Drosophila melanogaster ND-13B, NADH dehydrogenase (Ubiquinone) 13 kDa B subunit

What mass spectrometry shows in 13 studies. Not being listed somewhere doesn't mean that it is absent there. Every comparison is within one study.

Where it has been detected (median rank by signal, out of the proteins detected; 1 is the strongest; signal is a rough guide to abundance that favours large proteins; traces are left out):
- flight muscle: #160 of 2200 (1 study)
- whole body: #270 of 4300 (2 studies, 180 to 350)
- head: #580 of 5300 (3 studies, 330 to 670)
- prepupa: #690 of 6900 (1 study)
- testis: #650 of 5700 (1 study)
- midgut: #650 of 2400 (1 study)
- larva: #970 of 5100 (2 studies, 320 to 1600)
- S2R+ cells: #2100 of 4200 (1 study)

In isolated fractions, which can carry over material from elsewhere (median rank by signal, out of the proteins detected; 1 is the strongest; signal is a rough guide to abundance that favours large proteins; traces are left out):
- S2 cells, lipid droplets: #1100 of 4100 (1 study)
- Kc167 cells, nucleus: #1100 of 3600 (1 study)

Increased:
- whole third instar Drosophila melanogaster larvae; heterozygous atg2 mutation vs mtDNA mutator alone: 1.8× (n=4)
- whole third instar Drosophila melanogaster larvae; heterozygous dilp1 mutation vs mtDNA mutator alone: 1.6× (n=4)
- whole third instar Drosophila melanogaster larvae; heterozygous tim14 mutation vs mtDNA mutator alone: 2.1× (n=4)

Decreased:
- indirect flight muscles of adult Drosophila melanogaster; salm knockdown vs wild type: 3.5× (n=2)
- whole third instar Drosophila melanogaster larvae; POLγ exonuclease-deficient mtDNA mutator vs tamas wild-type control: 2.7× (n=4)
- midguts of w1118 Drosophila melanogaster animals; 0 h RPF vs -4 h RPF: 1.9× (n=4)

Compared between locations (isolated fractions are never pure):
- Drosophila melanogaster; jump muscle vs flight muscle: 18× lower (n=2)